**LOC100194044 (Small ribosomal subunit protein uS10 domain-containing protein), Zea mays**

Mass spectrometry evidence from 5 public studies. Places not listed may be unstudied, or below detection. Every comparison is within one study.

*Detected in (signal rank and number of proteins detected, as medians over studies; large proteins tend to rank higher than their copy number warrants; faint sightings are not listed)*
- root | rank 390 of 1600 (4 studies, 310 to 560)
- leaf | rank 440 of 1400 (2 studies, 200 to 670)
- root (Zea mays with Herbaspirillum seropedicae) | rank 490 of 1000 (1 study)

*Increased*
- PEG osmotic stress vs control in tolerant line — leaves of popcorn maize seedlings of the osmotic-tolerant inbred line 1824-2 — 1.6x (n=3)
- PEG osmotic stress vs control in sensitive line — leaves of popcorn maize seedlings of the osmotic-sensitive inbred line 1877-3 — 4.7x (n=3)